ER membrane protein complex subunit 1 (Tc00.1047053507053.180) in Trypanosoma cruzi

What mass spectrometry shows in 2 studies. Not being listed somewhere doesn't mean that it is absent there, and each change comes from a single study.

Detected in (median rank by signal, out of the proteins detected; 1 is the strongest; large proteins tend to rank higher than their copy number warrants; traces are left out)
* epimastigotes [no. 740 of 7500 (1 study)]
* amastigotes [no. 750 of 4700 (1 study)]
* trypomastigotes [no. 910 of 3400 (1 study)]
* cultured cells [no. 1000 of 1900 (1 study)]